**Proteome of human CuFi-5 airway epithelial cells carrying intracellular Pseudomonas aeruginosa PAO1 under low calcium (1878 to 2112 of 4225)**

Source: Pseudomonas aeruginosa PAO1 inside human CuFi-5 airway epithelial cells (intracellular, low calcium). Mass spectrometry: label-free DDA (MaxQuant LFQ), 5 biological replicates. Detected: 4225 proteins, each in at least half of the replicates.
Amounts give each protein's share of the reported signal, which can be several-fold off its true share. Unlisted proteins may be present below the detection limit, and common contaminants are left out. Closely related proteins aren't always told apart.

Gene name,Accession,Protein,Matched species,Share (ppm),Detected in
gltP,Q9HT91,Probable proton/glutamate-aspartate symporter,Pseudomonas aeruginosa,71,4/5
NFIB,A0A1B0GW37,Nuclear factor 1,Homo sapiens,71,5/5
DSG2,Q14126,Desmoglein-2,Homo sapiens,71,5/5
acnA,Q9I3F5,Aconitate hydratase A,Pseudomonas aeruginosa,71,5/5
ZMPSTE24,O75844,CAAX prenyl protease 1 homolog,Homo sapiens,71,5/5
G6PD,P11413,Glucose-6-phosphate 1-dehydrogenase,Homo sapiens,71,5/5
rsmH,Q9HVZ5,Ribosomal RNA small subunit methyltransferase H,Pseudomonas aeruginosa,70,5/5
msrA,Q9HUF1,Peptide methionine sulfoxide reductase MsrA,Pseudomonas aeruginosa,70,5/5
PA3268,Q9HYX3,Probable TonB-dependent receptor,Pseudomonas aeruginosa,70,5/5
coaC,Q9HTN4,Coenzyme A biosynthesis bifunctional protein CoaBC,Pseudomonas aeruginosa,70,5/5
thiD,Q9HX41,hydroxymethylpyrimidine kinase,Pseudomonas aeruginosa,70,5/5
LAP3,P28838,Cytosol aminopeptidase,Homo sapiens,70,5/5
hisC1,Q9HVX0,Histidinol-phosphate aminotransferase 1,Pseudomonas aeruginosa,70,5/5
TMED5,Q9Y3A6,Transmembrane emp24 domain-containing protein 5,Homo sapiens,70,4/5
PA4458,Q9HVV9,3-deoxy-D-manno-octulosonate 8-phosphate phosphatase KdsC,Pseudomonas aeruginosa,70,5/5
ppiA,Q59641,Peptidyl-prolyl cis-trans isomerase A,Pseudomonas aeruginosa,70,5/5
lpxD,Q9HXY6,UDP-3-O-acylglucosamine N-acyltransferase,Pseudomonas aeruginosa,70,5/5
TM9SF4,Q92544,Transmembrane 9 superfamily member 4,Homo sapiens,70,5/5
DHRS7,Q9Y394,Dehydrogenase/reductase SDR family member 7,Homo sapiens,70,5/5
rnt,Q9HY82,Ribonuclease T,Pseudomonas aeruginosa,70,5/5
ATXN2L,Q8WWM7,Ataxin-2-like protein,Homo sapiens,70,5/5
RRS1,Q15050,Ribosome biogenesis regulatory protein homolog,Homo sapiens,70,5/5
ECI1,P42126,"Enoyl-CoA delta isomerase 1, mitochondrial",Homo sapiens,70,5/5
STAT1,P42224,Signal transducer and activator of transcription 1-alpha/beta,Homo sapiens,70,5/5
PA5209,Q9HTY1,CYTH domain-containing protein,Pseudomonas aeruginosa,70,5/5
MCM3,P25205,DNA replication licensing factor MCM3,Homo sapiens,69,5/5
kynA,Q9I0Q7,"Tryptophan 2,3-dioxygenase",Pseudomonas aeruginosa,69,5/5
lipA,Q9HX25,Lipoyl synthase,Pseudomonas aeruginosa,69,5/5
gshA,Q9HTY6,Glutamate--cysteine ligase,Pseudomonas aeruginosa,69,5/5
RAB1A,P62820,Ras-related protein Rab-1A,Homo sapiens,69,5/5
PMPCB,O75439,Mitochondrial-processing peptidase subunit beta,Homo sapiens,69,5/5
COPA,P53621,Coatomer subunit alpha,Homo sapiens,69,5/5
MTA2,O94776,Metastasis-associated protein MTA2,Homo sapiens,69,5/5
mnmG,Q9HT09,tRNA uridine 5-carboxymethylaminomethyl modification enzyme MnmG,Pseudomonas aeruginosa,69,5/5
DNAJC11,Q9NVH1,DnaJ homolog subfamily C member 11,Homo sapiens,69,5/5
pmbA,Q9HVU9,PmbA protein,Pseudomonas aeruginosa,69,5/5
FUBP3,Q96I24,Far upstream element-binding protein 3,Homo sapiens,69,5/5
selD,Q9I383,"Selenide, water dikinase",Pseudomonas aeruginosa,69,5/5
lptC,Q9HVV8,Lipopolysaccharide export system protein LptC,Pseudomonas aeruginosa,69,5/5
PA3983,Q9HX36,Magnesium and cobalt efflux protein CorC,Pseudomonas aeruginosa,69,5/5
SNRNP40,Q96DI7,U5 small nuclear ribonucleoprotein 40 kDa protein,Homo sapiens,69,5/5
glpK2,Q51390,Glycerol kinase 2,Pseudomonas aeruginosa,69,5/5
CD82,P27701,CD82 antigen,Homo sapiens,69,4/5
PA1064,Q9I4R0,Lipoprotein,Pseudomonas aeruginosa,69,5/5
lgt,Q9I6F2,Phosphatidylglycerol--prolipoprotein diacylglyceryl transferase,Pseudomonas aeruginosa,69,4/5
PSMD12,O00232,26S proteasome non-ATPase regulatory subunit 12,Homo sapiens,69,5/5
PA3295,Q9HYU8,Probable HIT family protein,Pseudomonas aeruginosa,69,5/5
DDRGK1,Q96HY6,DDRGK domain-containing protein 1,Homo sapiens,69,5/5
PA4180,Q9HWK1,Probable acetolactate synthase large subunit,Pseudomonas aeruginosa,69,5/5
ung,Q9I5H9,Uracil-DNA glycosylase,Pseudomonas aeruginosa,69,5/5
CDS2,O95674,Phosphatidate cytidylyltransferase 2,Homo sapiens,69,5/5
NUDC,Q9Y266,Nuclear migration protein nudC,Homo sapiens,69,5/5
NUTF2,P61970,Nuclear transport factor 2,Homo sapiens,68,5/5
NCSTN,Q92542,Nicastrin,Homo sapiens,68,5/5
ATP6V0D1,P61421,V-type proton ATPase subunit d 1,Homo sapiens,68,5/5
SF3A3,Q12874,Splicing factor 3A subunit 3,Homo sapiens,68,5/5
SUMO1,P63165,Small ubiquitin-related modifier 1,Homo sapiens,68,5/5
ackA,Q9I5A4,Acetate kinase,Pseudomonas aeruginosa,68,5/5
A0A1W2PNV4,A0A1W2PNV4,Actin-related protein 2/3 complex subunit 1A,Homo sapiens,68,5/5
PPT1,P50897,Palmitoyl-protein thioesterase 1,Homo sapiens,68,5/5
EMC1,Q8N766,ER membrane protein complex subunit 1,Homo sapiens,68,5/5
murD,Q9HVZ9,UDP-N-acetylmuramoylalanine--D-glutamate ligase,Pseudomonas aeruginosa,68,5/5
HNRNPH2,P55795,Heterogeneous nuclear ribonucleoprotein H2,Homo sapiens,68,5/5
rlmE,P95454,Ribosomal RNA large subunit methyltransferase E,Pseudomonas aeruginosa,68,5/5
PA4360,Q9HW41,Chromosome segregation ATPase,Pseudomonas aeruginosa,68,5/5
SGPL1,O95470,Sphingosine-1-phosphate lyase 1,Homo sapiens,68,5/5
GNAS,Q5JWF2,Guanine nucleotide-binding protein G(s) subunit alpha isoforms XLas,Homo sapiens,68,5/5
HIBADH,P31937,"3-hydroxyisobutyrate dehydrogenase, mitochondrial",Homo sapiens,68,5/5
MRPL30,Q8TCC3,Large ribosomal subunit protein uL30m,Homo sapiens,68,5/5
ratA,O68560,Ribosome association toxin RatA,Pseudomonas aeruginosa,68,4/5
PPIL1,Q9Y3C6,Peptidyl-prolyl cis-trans isomerase-like 1,Homo sapiens,68,4/5
GGH,Q92820,Gamma-glutamyl hydrolase,Homo sapiens,68,5/5
PA0314,Q9I6H7,L-cysteine transporter of ABC system FliY,Pseudomonas aeruginosa,68,5/5
betA,Q9HTJ2,Oxygen-dependent choline dehydrogenase,Pseudomonas aeruginosa,68,5/5
dnaQ,G3XD54,DNA polymerase III subunit epsilon,Pseudomonas aeruginosa,68,5/5
LAMTOR3,Q9UHA4,Ragulator complex protein LAMTOR3,Homo sapiens,68,5/5
MAVS,Q7Z434,Mitochondrial antiviral-signaling protein,Homo sapiens,68,5/5
CHP1,Q99653,Calcineurin B homologous protein 1,Homo sapiens,68,5/5
murF,Q9HVZ7,UDP-N-acetylmuramoyl-tripeptide--D-alanyl-D-alanine ligase,Pseudomonas aeruginosa,67,5/5
CD47,Q08722,Leukocyte surface antigen CD47,Homo sapiens,67,3/5
uvrD,G3XD04,DNA helicase II,Pseudomonas aeruginosa,67,5/5
YWHAH,Q04917,14-3-3 protein eta,Homo sapiens,67,5/5
cspD,Q9I0L6,Cold shock-like protein CspD,Pseudomonas aeruginosa,67,5/5
msbA,Q9HUG8,ATP-dependent lipid A-core flippase,Pseudomonas aeruginosa,67,5/5
RPL7L1,Q6DKI1,Ribosomal protein uL30-like,Homo sapiens,67,5/5
PNPT1,Q8TCS8,"Polyribonucleotide nucleotidyltransferase 1, mitochondrial",Homo sapiens,67,5/5
PA0919,Q9I538,Bacterial virulence domain-containing protein,Pseudomonas aeruginosa,67,5/5
rhdA,Q9HUK9,Thiosulfate sulfurtransferase,Pseudomonas aeruginosa,67,5/5
dapE,Q9I4H5,Succinyl-diaminopimelate desuccinylase,Pseudomonas aeruginosa,67,5/5
ACSL4,O60488,Long-chain-fatty-acid--CoA ligase 4,Homo sapiens,67,5/5
PSMA3,P25788,Proteasome subunit alpha type-3,Homo sapiens,67,5/5
MIX23,Q4VC31,Protein MIX23,Homo sapiens,67,5/5
PA0759,Q9I5H0,Folate-binding protein,Pseudomonas aeruginosa,67,5/5
xenB,Q9HW45,Xenobiotic reductase,Pseudomonas aeruginosa,66,5/5
SEC62,Q99442,Translocation protein SEC62,Homo sapiens,66,5/5
MFGE8,Q08431,Lactadherin,Homo sapiens,66,5/5
PA1372,Q9I3X2,DNA 3'-5' helicase II,Pseudomonas aeruginosa,66,5/5
FEN1,P39748,Flap endonuclease 1,Homo sapiens,66,5/5
ERAP1,Q9NZ08,Endoplasmic reticulum aminopeptidase 1,Homo sapiens,66,5/5
GLG1,Q92896,Golgi apparatus protein 1,Homo sapiens,66,5/5
CACYBP,Q9HB71,Calcyclin-binding protein,Homo sapiens,66,5/5
IGF2R,P11717,Cation-independent mannose-6-phosphate receptor,Homo sapiens,66,5/5
PLOD3,O60568,Multifunctional procollagen lysine hydroxylase and glycosyltransferase LH3,Homo sapiens,66,5/5
nrdR,Q9HWX1,Transcriptional repressor NrdR,Pseudomonas aeruginosa,66,5/5
COX7A2L,O14548,"Cytochrome c oxidase subunit 7A2-like, mitochondrial",Homo sapiens,66,5/5
nadK,Q9HZC0,NAD kinase,Pseudomonas aeruginosa,66,5/5
PSMB6,P28072,Proteasome subunit beta type-6,Homo sapiens,66,4/5
NASP,P49321,Nuclear autoantigenic sperm protein,Homo sapiens,66,5/5
pvdE,Q9I183,Pyoverdine biosynthesis protein PvdE,Pseudomonas aeruginosa,65,5/5
PA4163,Q9HWL8,Amidase domain-containing protein,Pseudomonas aeruginosa,65,5/5
MTHFD1L,Q6UB35,"Monofunctional C1-tetrahydrofolate synthase, mitochondrial",Homo sapiens,65,5/5
H1-1,Q02539,Histone H1.1,Homo sapiens,65,5/5
IGF2BP2,Q9Y6M1,Insulin-like growth factor 2 mRNA-binding protein 2,Homo sapiens,65,5/5
CKB,P12277,Creatine kinase B-type,Homo sapiens,65,5/5
SF3B4,Q15427,Splicing factor 3B subunit 4,Homo sapiens,65,5/5
EHHADH,Q08426,Peroxisomal bifunctional enzyme,Homo sapiens,65,4/5
PTMA,P06454,Prothymosin alpha,Homo sapiens,65,5/5
ispF,P57708,"2-C-methyl-D-erythritol 2,4-cyclodiphosphate synthase",Pseudomonas aeruginosa,65,5/5
soj,Q9HT11,Chromosome partitioning protein Soj,Pseudomonas aeruginosa,65,5/5
PA3538,Q9HY73,Probable ATP-binding component of ABC transporter,Pseudomonas aeruginosa,65,5/5
PMPCA,Q10713,Mitochondrial-processing peptidase subunit alpha,Homo sapiens,65,5/5
CUL4B,Q13620,Cullin-4B,Homo sapiens,65,5/5
TOP2B,Q02880,DNA topoisomerase 2-beta,Homo sapiens,65,5/5
mtnD,Q9I341,Acireductone dioxygenase,Pseudomonas aeruginosa,65,5/5
ATP6V1G1,O75348,V-type proton ATPase subunit G 1,Homo sapiens,65,5/5
RAD50,Q92878,DNA repair protein RAD50,Homo sapiens,64,5/5
ARPC3,O15145,Actin-related protein 2/3 complex subunit 3,Homo sapiens,64,5/5
SF1,Q15637,Splicing factor 1,Homo sapiens,64,5/5
MRPL37,Q9BZE1,Large ribosomal subunit protein mL37,Homo sapiens,64,5/5
kdsB,Q9HZM5,3-deoxy-manno-octulosonate cytidylyltransferase,Pseudomonas aeruginosa,64,5/5
CSRP1,P21291,Cysteine and glycine-rich protein 1,Homo sapiens,64,5/5
SAMM50,Q9Y512,Sorting and assembly machinery component 50 homolog,Homo sapiens,64,5/5
IDH3B,O43837,"Isocitrate dehydrogenase [NAD] subunit beta, mitochondrial",Homo sapiens,64,5/5
murE,Q59650,"UDP-N-acetylmuramoyl-L-alanyl-D-glutamate--2,6-diaminopimelate ligase",Pseudomonas aeruginosa,64,5/5
SLC35B2,Q8TB61,Adenosine 3'-phospho 5'-phosphosulfate transporter 1,Homo sapiens,64,5/5
TBL2,Q9Y4P3,Transducin beta-like protein 2,Homo sapiens,64,5/5
pilZ,G3XCZ3,Type 4 fimbrial biogenesis protein PilZ,Pseudomonas aeruginosa,64,4/5
TXLNA,P40222,Alpha-taxilin,Homo sapiens,64,5/5
sseA,Q9I452,Probable 3-mercaptopyruvate sulfurtransferase,Pseudomonas aeruginosa,64,5/5
PA4686,Q9HVA9,Chromosome partitioning protein ParA,Pseudomonas aeruginosa,64,5/5
lnt,Q9ZI86,Apolipoprotein N-acyltransferase,Pseudomonas aeruginosa,64,5/5
CST3,P01034,Cystatin-C,Homo sapiens,64,5/5
DDX1,Q92499,ATP-dependent RNA helicase DDX1,Homo sapiens,64,5/5
PA4739,Q9HV60,Osmotically-inducible protein Y,Pseudomonas aeruginosa,64,3/5
EIF2S1,P05198,Eukaryotic translation initiation factor 2 subunit 1,Homo sapiens,64,5/5
PA0959,Q9I500,HIT domain-containing protein,Pseudomonas aeruginosa,63,5/5
MBOAT7,Q96N66,Membrane-bound acylglycerophosphatidylinositol O-acyltransferase MBOAT7,Homo sapiens,63,5/5
TMEM256,Q8N2U0,Transmembrane protein 256,Homo sapiens,63,4/5
PSMD8,P48556,26S proteasome non-ATPase regulatory subunit 8,Homo sapiens,63,5/5
PA5301,Q9HTQ3,Probable transcriptional regulator,Pseudomonas aeruginosa,63,5/5
AP2B1,P63010,AP-2 complex subunit beta,Homo sapiens,63,5/5
EMG1,Q92979,Ribosomal RNA small subunit methyltransferase NEP1,Homo sapiens,63,5/5
HIGD1A,Q9Y241,"HIG1 domain family member 1A, mitochondrial",Homo sapiens,63,4/5
ibpA,Q9HZ98,Heat-shock protein IbpA,Pseudomonas aeruginosa,63,5/5
ACTL6A,O96019,Actin-like protein 6A,Homo sapiens,63,5/5
PA2959,Q9HZN9,Uncharacterized protein,Pseudomonas aeruginosa,63,5/5
RAB13,P51153,Ras-related protein Rab-13,Homo sapiens,63,5/5
wbpH,G3XD85,Probable glycosyltransferase WbpH,Pseudomonas aeruginosa,63,5/5
ACAA1,P09110,"3-ketoacyl-CoA thiolase, peroxisomal",Homo sapiens,63,5/5
fliN,Q51466,Flagellar motor switch protein FliN,Pseudomonas aeruginosa,63,5/5
coaE,Q9HVP8,Dephospho-CoA kinase,Pseudomonas aeruginosa,63,5/5
ubiD,Q9HTV3,3-octaprenyl-4-hydroxybenzoate carboxy-lyase,Pseudomonas aeruginosa,63,5/5
FKBP9,O95302,Peptidyl-prolyl cis-trans isomerase FKBP9,Homo sapiens,63,5/5
PA3859,Q9HXE7,Carboxylesterase,Pseudomonas aeruginosa,62,5/5
TBRG4,Q969Z0,FAST kinase domain-containing protein 4,Homo sapiens,62,5/5
CRIP2,P52943,Cysteine-rich protein 2,Homo sapiens,62,5/5
YBX3,P16989,Y-box-binding protein 3,Homo sapiens,62,5/5
hflX,Q9HUM1,GTPase HflX,Pseudomonas aeruginosa,62,5/5
GNL3,Q9BVP2,Guanine nucleotide-binding protein-like 3,Homo sapiens,62,5/5
opdC,Q9I6X0,Histidine porin OpdC,Pseudomonas aeruginosa,62,5/5
PSMC4,P43686,26S proteasome regulatory subunit 6B,Homo sapiens,62,5/5
purN,Q9I514,Phosphoribosylglycinamide formyltransferase,Pseudomonas aeruginosa,62,4/5
KTN1,Q86UP2,Kinectin,Homo sapiens,62,5/5
TMOD3,Q9NYL9,Tropomodulin-3,Homo sapiens,62,5/5
algR,P26275,Positive alginate biosynthesis regulatory protein,Pseudomonas aeruginosa,62,5/5
PA2537,Q9I0U7,Probable acyltransferase,Pseudomonas aeruginosa,62,5/5
PA3798,Q9HXJ9,Probable aminotransferase,Pseudomonas aeruginosa,62,5/5
MRPS7,Q9Y2R9,Small ribosomal subunit protein uS7m,Homo sapiens,62,5/5
NDUFB11,Q9NX14,"NADH dehydrogenase [ubiquinone] 1 beta subcomplex subunit 11, mitochondrial",Homo sapiens,62,5/5
SUSD2,Q9UGT4,Sushi domain-containing protein 2,Homo sapiens,62,5/5
DDX23,Q9BUQ8,Probable ATP-dependent RNA helicase DDX23,Homo sapiens,62,5/5
CNP,P09543,"2',3'-cyclic-nucleotide 3'-phosphodiesterase",Homo sapiens,62,5/5
KIF23,Q02241,Kinesin-like protein KIF23,Homo sapiens,62,5/5
DERL1,Q9BUN8,Derlin-1,Homo sapiens,62,5/5
MRPL49,Q13405,Large ribosomal subunit protein mL49,Homo sapiens,62,5/5
ST13/ST13P5/ST13P4,P50502,Hsc70-interacting protein,Homo sapiens,61,5/5
ERGIC3,Q9Y282,Endoplasmic reticulum-Golgi intermediate compartment protein 3,Homo sapiens,61,5/5
PPP2CA/PPP2CB,P67775,Serine/threonine-protein phosphatase 2A catalytic subunit alpha isoform,Homo sapiens,61,5/5
TOMM22,Q9NS69,Mitochondrial import receptor subunit TOM22 homolog,Homo sapiens,61,5/5
PCK2,Q16822,"Phosphoenolpyruvate carboxykinase [GTP], mitochondrial",Homo sapiens,61,5/5
TIMM50,Q3ZCQ8,Mitochondrial import inner membrane translocase subunit TIM50,Homo sapiens,61,5/5
rluD,P33640,Ribosomal large subunit pseudouridine synthase D,Pseudomonas aeruginosa,61,5/5
NCBP1,Q09161,Nuclear cap-binding protein subunit 1,Homo sapiens,61,5/5
CLPTM1,O96005,Putative lipid scramblase CLPTM1,Homo sapiens,61,5/5
relA,Q9I524,GTP pyrophosphokinase,Pseudomonas aeruginosa,61,5/5
trpC,P20577,Indole-3-glycerol phosphate synthase,Pseudomonas aeruginosa,61,5/5
ARF6,P62330,ADP-ribosylation factor 6,Homo sapiens,61,5/5
DDX27,Q96GQ7,Probable ATP-dependent RNA helicase DDX27,Homo sapiens,61,5/5
CAT,P04040,Catalase,Homo sapiens,61,5/5
PA3992,Q9HX28,Lytic murein transglycosylase,Pseudomonas aeruginosa,61,5/5
RHOG,P84095,Rho-related GTP-binding protein RhoG,Homo sapiens,61,5/5
RFC2,P35250,Replication factor C subunit 2,Homo sapiens,61,5/5
PA4465,Q9HVV3,Nucleotide-binding protein PA4465,Pseudomonas aeruginosa,61,5/5
PA4456,Q9HVW1,Intermembrane phospholipid transport system ATP-binding protein MlaF,Pseudomonas aeruginosa,61,5/5
DDX3X,A0A0D9SF53,ATP-dependent RNA helicase DDX3X,Homo sapiens,61,5/5
gor,P23189,Glutathione reductase,Pseudomonas aeruginosa,61,5/5
NSUN2,Q08J23,RNA cytosine C(5)-methyltransferase NSUN2,Homo sapiens,61,5/5
RCC2,Q9P258,Protein RCC2,Homo sapiens,61,5/5
MRPS34,P82930,Small ribosomal subunit protein mS34,Homo sapiens,61,5/5
LBR,Q14739,Delta(14)-sterol reductase LBR,Homo sapiens,61,5/5
CYB5A,P00167,Cytochrome b5,Homo sapiens,61,5/5
MTHFD1,P11586,"C-1-tetrahydrofolate synthase, cytoplasmic",Homo sapiens,61,5/5
PA3341,Q9HYQ4,Probable transcriptional regulator,Pseudomonas aeruginosa,61,3/5
PA4068,Q9HWW0,Probable epimerase,Pseudomonas aeruginosa,61,5/5
KGD4,P82909,Alpha-ketoglutarate dehydrogenase component 4,Homo sapiens,61,5/5
gcd,Q9I1I5,Glucose dehydrogenase,Pseudomonas aeruginosa,61,5/5
RPF2,Q9H7B2,Ribosome production factor 2 homolog,Homo sapiens,61,5/5
ABHD14B,Q96IU4,Putative protein-lysine deacylase ABHD14B,Homo sapiens,60,4/5
NPEPPS,P55786,Puromycin-sensitive aminopeptidase,Homo sapiens,60,5/5
pigA,G3XCZ8,Heme oxygenase PigA,Pseudomonas aeruginosa,60,5/5
rsmA,Q9I5U5,Ribosomal RNA small subunit methyltransferase A,Pseudomonas aeruginosa,60,5/5
PRPS1,P60891,Ribose-phosphate pyrophosphokinase 1,Homo sapiens,60,5/5
UBE2N/UBE2NL,P61088,Ubiquitin-conjugating enzyme E2 N,Homo sapiens,60,5/5
PA2707,Q9I0D5,AAA+ ATPase domain-containing protein,Pseudomonas aeruginosa,60,5/5
RPL37A,P61513,Large ribosomal subunit protein eL43,Homo sapiens,60,4/5
bioB,Q9I618,Biotin synthase,Pseudomonas aeruginosa,60,5/5
NDUFS8,O00217,"NADH dehydrogenase [ubiquinone] iron-sulfur protein 8, mitochondrial",Homo sapiens,60,5/5
EIF4G1,Q04637,Eukaryotic translation initiation factor 4 gamma 1,Homo sapiens,60,5/5
TAP1,Q03518,Antigen peptide transporter 1,Homo sapiens,60,5/5
PA3664,Q9HXX5,ArsC family reductase,Pseudomonas aeruginosa,60,5/5
TACO1,Q9BSH4,Translational activator of cytochrome c oxidase 1,Homo sapiens,60,5/5
FTSJ3,Q8IY81,pre-rRNA 2'-O-ribose RNA methyltransferase FTSJ3,Homo sapiens,60,5/5
PA1068,Q9I4Q6,Probable heat shock protein (Hsp90 family),Pseudomonas aeruginosa,60,5/5
AFG3L2,Q9Y4W6,Mitochondrial inner membrane m-AAA protease component AFG3L2,Homo sapiens,60,5/5
ITGA5,P08648,Integrin alpha-5,Homo sapiens,60,5/5